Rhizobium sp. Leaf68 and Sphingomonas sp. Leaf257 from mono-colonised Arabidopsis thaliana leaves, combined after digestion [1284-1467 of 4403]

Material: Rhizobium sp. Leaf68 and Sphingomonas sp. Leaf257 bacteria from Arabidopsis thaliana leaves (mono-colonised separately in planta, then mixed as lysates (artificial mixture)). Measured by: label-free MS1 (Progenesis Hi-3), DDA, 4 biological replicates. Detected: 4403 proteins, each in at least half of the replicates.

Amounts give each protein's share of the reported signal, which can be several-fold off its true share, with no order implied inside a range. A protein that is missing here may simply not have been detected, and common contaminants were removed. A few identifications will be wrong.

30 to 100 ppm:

| gene or accession | protein | matched species |
| --- | --- | --- |
| 1736231.3.peg.1011 | Histidyl-tRNA synthetase (EC 6.1.1.21) | Rhizobium sp. Leaf68 |
| 1736231.3.peg.1051 | hypothetical protein | Rhizobium sp. Leaf68 |
| 1736231.3.peg.1054 | glutamine synthetase family protein | Rhizobium sp. Leaf68 |
| 1736231.3.peg.106 | Lactoylglutathione lyase (EC 4.4.1.5) | Rhizobium sp. Leaf68 |
| 1736231.3.peg.1061 | alpha-glucoside ABC transporter, ATP-binding protein AglK | Rhizobium sp. Leaf68 |
| 1736231.3.peg.1063 | alpha-glucoside ABC transporter, permease protein AglG | Rhizobium sp. Leaf68 |
| 1736231.3.peg.1094 | UDP-N-acetylglucosamine 1-carboxyvinyltransferase (EC 2.5.1.7) | Rhizobium sp. Leaf68 |
| 1736231.3.peg.1139 | Carboxynorspermidine decarboxylase (EC 4.1.1.96) | Rhizobium sp. Leaf68 |
| 1736231.3.peg.1145 | Chemotaxis protein methyltransferase CheR (EC 2.1.1.80) | Rhizobium sp. Leaf68 |
| 1736231.3.peg.1243 | 2-keto-3-deoxy-L-fuconate dehydrogenase | Rhizobium sp. Leaf68 |
| 1736231.3.peg.1270 | Methionine ABC transporter ATP-binding protein | Rhizobium sp. Leaf68 |
| 1736231.3.peg.1349 | Sarcosine oxidase delta subunit (EC 1.5.3.1) | Rhizobium sp. Leaf68 |
| 1736231.3.peg.1350 | Sarcosine oxidase alpha subunit (EC 1.5.3.1) | Rhizobium sp. Leaf68 |
| 1736231.3.peg.1351 | Sarcosine oxidase gamma subunit (EC 1.5.3.1) | Rhizobium sp. Leaf68 |
| 1736231.3.peg.1362 | Glycogen synthase, ADP-glucose transglucosylase (EC 2.4.1.21) | Rhizobium sp. Leaf68 |
| 1736231.3.peg.1470 | Homospermidine synthase (EC 2.5.1.44) | Rhizobium sp. Leaf68 |
| 1736231.3.peg.1508 | Fructose-bisphosphate aldolase class I (EC 4.1.2.13) | Rhizobium sp. Leaf68 |
| 1736231.3.peg.1522 | General stress protein | Rhizobium sp. Leaf68 |
| 1736231.3.peg.1633 | Urease alpha subunit (EC 3.5.1.5) | Rhizobium sp. Leaf68 |
| 1736231.3.peg.1708 | 2-oxo-4-hydroxy-4-carboxy-5-ureidoimidazoline (OHCU) decarboxylase (EC 4.1.1.97) | Rhizobium sp. Leaf68 |
| 1736231.3.peg.1759 | RNA binding S1 domain protein | Rhizobium sp. Leaf68 |
| 1736231.3.peg.1786 | FIG017823: ATPase, MoxR family | Rhizobium sp. Leaf68 |
| 1736231.3.peg.1960 | UDP-N-acetylmuramoyl-tripeptide--D-alanyl-D-alanine ligase (EC 6.3.2.10) | Rhizobium sp. Leaf68 |
| 1736231.3.peg.2014 | HflC protein | Rhizobium sp. Leaf68 |
| 1736231.3.peg.2041 | NAD(P)H dehydrogenase (quinone) 2 (EC 1.6.5.2) | Rhizobium sp. Leaf68 |
| 1736231.3.peg.2046 | Uncharacterized mutarotase-like protein | Rhizobium sp. Leaf68 |
| 1736231.3.peg.2060 | hypothetical protein | Rhizobium sp. Leaf68 |
| 1736231.3.peg.2144 | RecA protein | Rhizobium sp. Leaf68 |
| 1736231.3.peg.2189 | Acyl-[acyl-carrier-protein]--UDP-N-acetylglucosamine O-acyltransferase (EC 2.3.1.129) | Rhizobium sp. Leaf68 |
| 1736231.3.peg.2214 | Dimethylglycine dehydrogenase (EC 1.5.99.2) | Rhizobium sp. Leaf68 |
| 1736231.3.peg.2320 | Glycerol-3-phosphate ABC transporter, substrate-binding protein UgpB | Rhizobium sp. Leaf68 |
| 1736231.3.peg.2331 | D-ribulokinase (EC 2.7.1.47) | Rhizobium sp. Leaf68 |
| 1736231.3.peg.2354 | Peptidase | Rhizobium sp. Leaf68 |
| 1736231.3.peg.2398 | Iron-sulfur cluster assembly protein SufB | Rhizobium sp. Leaf68 |
| 1736231.3.peg.2447 | beta-N-acetylglucosaminidase (EC 3.2.1.52) | Rhizobium sp. Leaf68 |
| 1736231.3.peg.2516 | Oxidoreductase, short-chain dehydrogenase/reductase family | Rhizobium sp. Leaf68 |
| 1736231.3.peg.2581 | Xylose isomerase-like TIM-barrel protein KPN_00539 | Rhizobium sp. Leaf68 |
| 1736231.3.peg.259 | Aspartate aminotransferase (EC 2.6.1.1) | Rhizobium sp. Leaf68 |
| 1736231.3.peg.2762 | Predicted L-rhamnose ABC transporter, substrate-binding component | Rhizobium sp. Leaf68 |
| 1736231.3.peg.2973 | ABC transporter, substrate-binding protein (cluster 5, nickel/peptides/opines) | Rhizobium sp. Leaf68 |
| 1736231.3.peg.3020 | Ribokinase (EC 2.7.1.15) | Rhizobium sp. Leaf68 |
| 1736231.3.peg.3064 |  | Rhizobium sp. Leaf68 |
| 1736231.3.peg.3068 | Uracil phosphoribosyltransferase (EC 2.4.2.9) | Rhizobium sp. Leaf68 |
| 1736231.3.peg.3118 | 16S rRNA (guanine(1207)-N(2))-methyltransferase (EC 2.1.1.172) | Rhizobium sp. Leaf68 |
| 1736231.3.peg.3128 | Bacterial ribosome SSU maturation protein RimP | Rhizobium sp. Leaf68 |
| 1736231.3.peg.3136 | DNA polymerase III subunits gamma and tau (EC 2.7.7.7) | Rhizobium sp. Leaf68 |
| 1736231.3.peg.3151 | Cytidine deaminase (EC 3.5.4.5) | Rhizobium sp. Leaf68 |
| 1736231.3.peg.3164 | Translation elongation factor LepA | Rhizobium sp. Leaf68 |
| 1736231.3.peg.3311 | PAN domain protein | Rhizobium sp. Leaf68 |
| 1736231.3.peg.3317 | Lactam utilization protein LamB | Rhizobium sp. Leaf68 |
| 1736231.3.peg.3318 | UPF0317 protein YcsI | Rhizobium sp. Leaf68 |
| 1736231.3.peg.3366 | ABC transporter, substrate-binding protein (cluster 5, nickel/peptides/opines) | Rhizobium sp. Leaf68 |
| 1736231.3.peg.3413 | LSU ribosomal protein L35p | Rhizobium sp. Leaf68 |
| 1736231.3.peg.3436 | N-acyl homoserine lactone hydrolase | Rhizobium sp. Leaf68 |
| 1736231.3.peg.3445 | GMP synthase [glutamine-hydrolyzing], amidotransferase subunit (EC 6.3.5.2) / GMP synthase [glutamine-hydrolyzing], ATP pyrophosphatase subunit (EC 6.3.5.2) | Rhizobium sp. Leaf68 |
| 1736231.3.peg.3456 | 16S ribosomal RNA m(5)C 967 methyltransferase | Rhizobium sp. Leaf68 |
| 1736231.3.peg.3463 | hypothetical protein | Rhizobium sp. Leaf68 |
| 1736231.3.peg.3465 | Mlr7505 protein | Rhizobium sp. Leaf68 |
| 1736231.3.peg.3478 | hypothetical protein | Rhizobium sp. Leaf68 |
| 1736231.3.peg.3543 | Thiamin-phosphate pyrophosphorylase (EC 2.5.1.3) | Rhizobium sp. Leaf68 |
| 1736231.3.peg.3559 | MmgE/PrpD family protein | Rhizobium sp. Leaf68 |
| 1736231.3.peg.3585 | FMNH2-dependent alkanesulfonate monooxygenase (EC 1.14.14.5) | Rhizobium sp. Leaf68 |
| 1736231.3.peg.3672 | Lipoprotein, VirB7-like | Rhizobium sp. Leaf68 |
| 1736231.3.peg.3680 | ATP synthase gamma chain (EC 3.6.3.14) | Rhizobium sp. Leaf68 |
| 1736231.3.peg.369 | FIG167255: hypothetical protein | Rhizobium sp. Leaf68 |
| 1736231.3.peg.3700 | lipoprotein Omp19 | Rhizobium sp. Leaf68 |
| 1736231.3.peg.3701 | Succinate dehydrogenase iron-sulfur protein (EC 1.3.5.1) | Rhizobium sp. Leaf68 |
| 1736231.3.peg.3822 | GTP-binding protein Obg | Rhizobium sp. Leaf68 |
| 1736231.3.peg.3836 | Acetyl-CoA acetyltransferase (EC 2.3.1.9) | Rhizobium sp. Leaf68 |
| 1736231.3.peg.3852 | ATP-dependent DNA helicase | Rhizobium sp. Leaf68 |
| 1736231.3.peg.3893 | Chromosome (plasmid) partitioning protein ParB | Rhizobium sp. Leaf68 |
| 1736231.3.peg.3898 | Transcription termination factor Rho | Rhizobium sp. Leaf68 |
| 1736231.3.peg.3922 | Acetyl-coenzyme A carboxyl transferase beta chain (EC 6.4.1.2) | Rhizobium sp. Leaf68 |
| 1736231.3.peg.3945 | ATP-dependent protease subunit HslV (EC 3.4.25.2) | Rhizobium sp. Leaf68 |
| 1736231.3.peg.395 | DNA topoisomerase I (EC 5.99.1.2) | Rhizobium sp. Leaf68 |
| 1736231.3.peg.4109 | Oxidoreductase | Rhizobium sp. Leaf68 |
| 1736231.3.peg.4154 | hypothetical protein | Rhizobium sp. Leaf68 |
| 1736231.3.peg.4164 | Maltodextrin ABC transporter, substrate-binding protein MdxE | Rhizobium sp. Leaf68 |
| 1736231.3.peg.4198 | Succinoglycan biosynthesis protein exoV | Rhizobium sp. Leaf68 |
| 1736231.3.peg.4376 | Aerobic cobaltochelatase CobT subunit (EC 6.6.1.2) | Rhizobium sp. Leaf68 |
| 1736231.3.peg.4397 | FIG00983982: hypothetical protein | Rhizobium sp. Leaf68 |
| 1736231.3.peg.4411 | Aspartyl-tRNA synthetase (EC 6.1.1.12) @ Aspartyl-tRNA(Asn) synthetase (EC 6.1.1.23) | Rhizobium sp. Leaf68 |
| 1736231.3.peg.4436 | Lead, cadmium, zinc and mercury transporting ATPase (EC 3.6.3.3) (EC 3.6.3.5) | Rhizobium sp. Leaf68 |
| 1736231.3.peg.4501 | hypothetical protein | Rhizobium sp. Leaf68 |
| 1736231.3.peg.4524 | Glycerol-3-phosphate ABC transporter, substrate-binding protein UgpB | Rhizobium sp. Leaf68 |
| 1736231.3.peg.4528 | Sugar phosphate isomerases/epimerases | Rhizobium sp. Leaf68 |
| 1736231.3.peg.49 | ABC transporter, substrate-binding protein (cluster 5, nickel/peptides/opines) | Rhizobium sp. Leaf68 |
| 1736231.3.peg.514 | Threonine dehydratase biosynthetic (EC 4.3.1.19) | Rhizobium sp. Leaf68 |
| 1736231.3.peg.549 | LPS-assembly protein LptD @ Organic solvent tolerance protein precursor | Rhizobium sp. Leaf68 |
| 1736231.3.peg.619 | GTP-binding protein Era | Rhizobium sp. Leaf68 |
| 1736231.3.peg.697 | Membrane alanine aminopeptidase N (EC 3.4.11.2) | Rhizobium sp. Leaf68 |
| 1736231.3.peg.70 | FIG003003: hypothetical protein | Rhizobium sp. Leaf68 |
| 1736231.3.peg.71 | Excinuclease ABC subunit A | Rhizobium sp. Leaf68 |
| 1736231.3.peg.72 | Single-stranded DNA-binding protein | Rhizobium sp. Leaf68 |
| 1736231.3.peg.81 | Arylesterase | Rhizobium sp. Leaf68 |
| 1736231.3.peg.874 | UPF0337 protein Pfl_4351 | Rhizobium sp. Leaf68 |
| 1736231.3.peg.907 | Chorismate synthase (EC 4.2.3.5) | Rhizobium sp. Leaf68 |
| 1736309.3.peg.118 | Xylose isomerase-like TIM-barrel protein KPN_00539 | Sphingomonas sp. Leaf257 |
| 1736309.3.peg.1448 | CobW GTPase involved in cobalt insertion for B12 biosynthesis | Sphingomonas sp. Leaf257 |
| 1736309.3.peg.1457 | TonB-dependent receptor | Sphingomonas sp. Leaf257 |
| 1736309.3.peg.1490 | hypothetical protein | Sphingomonas sp. Leaf257 |
| 1736309.3.peg.1535 | hypothetical protein | Sphingomonas sp. Leaf257 |
| 1736309.3.peg.154 | Iron-sulfur cluster assembly protein SufB | Sphingomonas sp. Leaf257 |
| 1736309.3.peg.1791 | hypothetical protein | Sphingomonas sp. Leaf257 |
| 1736309.3.peg.1809 | Dihydroorotase (EC 3.5.2.3) | Sphingomonas sp. Leaf257 |
| 1736309.3.peg.1814 | hypothetical protein | Sphingomonas sp. Leaf257 |
| 1736309.3.peg.1923 | RNA pseudouridylate synthase | Sphingomonas sp. Leaf257 |
| 1736309.3.peg.1951 | hypothetical protein | Sphingomonas sp. Leaf257 |
| 1736309.3.peg.1957 | RND efflux system, inner membrane transporter | Sphingomonas sp. Leaf257 |
| 1736309.3.peg.1974 | DNA topoisomerase IB (poxvirus type) (EC 5.99.1.2) | Sphingomonas sp. Leaf257 |
| 1736309.3.peg.1985 | Prolyl-tRNA synthetase (EC 6.1.1.15), archaeal/eukaryal type | Sphingomonas sp. Leaf257 |
| 1736309.3.peg.203 | Hypothetical protein associated with Serine palmitoyltransferase | Sphingomonas sp. Leaf257 |
| 1736309.3.peg.2056 | Lactoylglutathione lyase and related lyases | Sphingomonas sp. Leaf257 |
| 1736309.3.peg.2133 | DNA-binding protein HU-beta | Sphingomonas sp. Leaf257 |
| 1736309.3.peg.2331 | Metallopeptidase | Sphingomonas sp. Leaf257 |
| 1736309.3.peg.2341 | Peptide deformylase (EC 3.5.1.88) | Sphingomonas sp. Leaf257 |
| 1736309.3.peg.2356 | SSU rRNA (adenine(1518)-N(6)/adenine(1519)-N(6))-dimethyltransferase (EC 2.1.1.182) | Sphingomonas sp. Leaf257 |
| 1736309.3.peg.2392 | Methionyl-tRNA synthetase (EC 6.1.1.10) | Sphingomonas sp. Leaf257 |
| 1736309.3.peg.2406 | Orotidine 5'-phosphate decarboxylase (EC 4.1.1.23) | Sphingomonas sp. Leaf257 |
| 1736309.3.peg.2409 | Tryptophan synthase alpha chain (EC 4.2.1.20) | Sphingomonas sp. Leaf257 |
| 1736309.3.peg.2433 | Dna binding response regulator PrrA (RegA) | Sphingomonas sp. Leaf257 |
| 1736309.3.peg.2449 | Malto-oligosyltrehalose synthase (EC 5.4.99.15) | Sphingomonas sp. Leaf257 |
| 1736309.3.peg.2457 | Carbonic anhydrase-like protein MJ0304 | Sphingomonas sp. Leaf257 |
| 1736309.3.peg.2458 | Malate synthase G (EC 2.3.3.9) | Sphingomonas sp. Leaf257 |
| 1736309.3.peg.2498 | hypothetical protein | Sphingomonas sp. Leaf257 |
| 1736309.3.peg.2556 | ABC transporter, fused permease protein | Sphingomonas sp. Leaf257 |
| 1736309.3.peg.2557 | Gluconolactonase (EC 3.1.1.17) | Sphingomonas sp. Leaf257 |
| 1736309.3.peg.2601 | hypothetical protein | Sphingomonas sp. Leaf257 |
| 1736309.3.peg.2729 | Acetyl-CoA synthetase (EC 6.2.1.1) | Sphingomonas sp. Leaf257 |
| 1736309.3.peg.2747 | hypothetical protein | Sphingomonas sp. Leaf257 |
| 1736309.3.peg.2790 | Sensory box histidine kinase | Sphingomonas sp. Leaf257 |
| 1736309.3.peg.2802 | Cyclopropane-fatty-acyl-phospholipid synthase (EC 2.1.1.79) | Sphingomonas sp. Leaf257 |
| 1736309.3.peg.2814 | Phytoene desaturase (lycopene-forming) (EC 1.3.99.31) | Sphingomonas sp. Leaf257 |
| 1736309.3.peg.2836 | hypothetical protein | Sphingomonas sp. Leaf257 |
| 1736309.3.peg.2837 | hypothetical protein | Sphingomonas sp. Leaf257 |
| 1736309.3.peg.2848 | hypothetical protein | Sphingomonas sp. Leaf257 |
| 1736309.3.peg.2855 | Xaa-Pro aminopeptidase (EC 3.4.11.9) | Sphingomonas sp. Leaf257 |
| 1736309.3.peg.2975 | Aspartate aminotransferase (EC 2.6.1.1) | Sphingomonas sp. Leaf257 |
| 1736309.3.peg.3001 | hypothetical protein | Sphingomonas sp. Leaf257 |
| 1736309.3.peg.3019 | hypothetical protein | Sphingomonas sp. Leaf257 |
| 1736309.3.peg.3029 | hypothetical protein | Sphingomonas sp. Leaf257 |
| 1736309.3.peg.3062 | Glutamate--cysteine ligase (EC 6.3.2.2) | Sphingomonas sp. Leaf257 |
| 1736309.3.peg.3139 | hypothetical protein | Sphingomonas sp. Leaf257 |
| 1736309.3.peg.3147 | Ribonucleotide reductase of class Ia (aerobic), alpha subunit (EC 1.17.4.1) | Sphingomonas sp. Leaf257 |
| 1736309.3.peg.3154 | Long-chain-fatty-acid--CoA ligase (EC 6.2.1.3) | Sphingomonas sp. Leaf257 |
| 1736309.3.peg.3155 | Gamma-glutamyltranspeptidase (EC 2.3.2.2) @ Glutathione hydrolase (EC 3.4.19.13) | Sphingomonas sp. Leaf257 |
| 1736309.3.peg.3175 | hypothetical protein | Sphingomonas sp. Leaf257 |
| 1736309.3.peg.318 | hypothetical protein | Sphingomonas sp. Leaf257 |
| 1736309.3.peg.3195 | ATP-dependent protease subunit HslV (EC 3.4.25.2) | Sphingomonas sp. Leaf257 |
| 1736309.3.peg.3197 | hypothetical protein | Sphingomonas sp. Leaf257 |
| 1736309.3.peg.3223 | Gamma-glutamyl phosphate reductase (EC 1.2.1.41) | Sphingomonas sp. Leaf257 |
| 1736309.3.peg.3244 | ABC transporter, permease protein (cluster 9, phospholipid) | Sphingomonas sp. Leaf257 |
| 1736309.3.peg.3245 | ABC transporter, ATP-binding protein (cluster 9, phospholipid) | Sphingomonas sp. Leaf257 |
| 1736309.3.peg.3273 |  | Sphingomonas sp. Leaf257 |
| 1736309.3.peg.3295 | hypothetical protein | Sphingomonas sp. Leaf257 |
| 1736309.3.peg.3427 | Molybdenum cofactor biosynthesis protein MoaB | Sphingomonas sp. Leaf257 |
| 1736309.3.peg.3437 | TonB-dependent receptor | Sphingomonas sp. Leaf257 |
| 1736309.3.peg.3520 | Membrane alanine aminopeptidase N (EC 3.4.11.2) | Sphingomonas sp. Leaf257 |
| 1736309.3.peg.360 | DNA topoisomerase I (EC 5.99.1.2) | Sphingomonas sp. Leaf257 |
| 1736309.3.peg.3622 | FIG061771: ATP-dependent nuclease subunit A | Sphingomonas sp. Leaf257 |
| 1736309.3.peg.3698 | Thiamin-phosphate pyrophosphorylase (EC 2.5.1.3) | Sphingomonas sp. Leaf257 |
| 1736309.3.peg.3723 | Alpha-glucosidase (EC 3.2.1.20) | Sphingomonas sp. Leaf257 |
| 1736309.3.peg.375 | Histidinol dehydrogenase (EC 1.1.1.23) | Sphingomonas sp. Leaf257 |
| 1736309.3.peg.3808 | putative oxidoreductase, nitronate monooxygenase family | Sphingomonas sp. Leaf257 |
| 1736309.3.peg.3810 | 3-demethylubiquinol 3-O-methyltransferase (EC 2.1.1.64) @ 2-polyprenyl-6-hydroxyphenyl methylase (EC 2.1.1.222) | Sphingomonas sp. Leaf257 |
| 1736309.3.peg.3812 | hypothetical protein | Sphingomonas sp. Leaf257 |
| 1736309.3.peg.3822 | Pyridoxine 5'-phosphate synthase (EC 2.6.99.2) | Sphingomonas sp. Leaf257 |
| 1736309.3.peg.3906 | Pyridoxal phosphate-containing protein YggS | Sphingomonas sp. Leaf257 |
| 1736309.3.peg.3923 | Uroporphyrinogen III decarboxylase (EC 4.1.1.37) | Sphingomonas sp. Leaf257 |
| 1736309.3.peg.3941 | hypothetical protein | Sphingomonas sp. Leaf257 |
| 1736309.3.peg.3967 | hypothetical protein | Sphingomonas sp. Leaf257 |
| 1736309.3.peg.402 | Imidazole glycerol phosphate synthase cyclase subunit | Sphingomonas sp. Leaf257 |
| 1736309.3.peg.4049 | Nucleoside-diphosphate-sugar epimerases | Sphingomonas sp. Leaf257 |
| 1736309.3.peg.4120 | Thiamine pyrophosphate-requiring enzymes | Sphingomonas sp. Leaf257 |
| 1736309.3.peg.413 | Aminopeptidase | Sphingomonas sp. Leaf257 |
| 1736309.3.peg.421 | hypothetical protein | Sphingomonas sp. Leaf257 |
| 1736309.3.peg.4215 | hypothetical protein | Sphingomonas sp. Leaf257 |
| 1736309.3.peg.476 | Predicted 4-hydroxyproline dipeptidase | Sphingomonas sp. Leaf257 |
| 1736309.3.peg.571 | hypothetical protein | Sphingomonas sp. Leaf257 |
| 1736309.3.peg.689 | Phosphoenolpyruvate-protein phosphotransferase of PTS system (EC 2.7.3.9) | Sphingomonas sp. Leaf257 |
| 1736309.3.peg.695 | Glutathione S-transferase (EC 2.5.1.18) | Sphingomonas sp. Leaf257 |
| 1736309.3.peg.722 | hypothetical protein | Sphingomonas sp. Leaf257 |
| 1736309.3.peg.73 | hypothetical protein | Sphingomonas sp. Leaf257 |
| 1736309.3.peg.867 | Transcriptional regulator, GntR family | Sphingomonas sp. Leaf257 |